# Ibuprofen carboxylic acid

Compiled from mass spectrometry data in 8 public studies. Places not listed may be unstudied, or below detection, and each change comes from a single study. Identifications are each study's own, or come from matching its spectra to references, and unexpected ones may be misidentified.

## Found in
blood serum (Homo sapiens)  3 studies
feces (Homo sapiens)  1 study
stool (Homo sapiens)  1 study
urine (Homo sapiens)  1 study
blood (Homo sapiens)  1 study
blood plasma (Homo sapiens)  1 study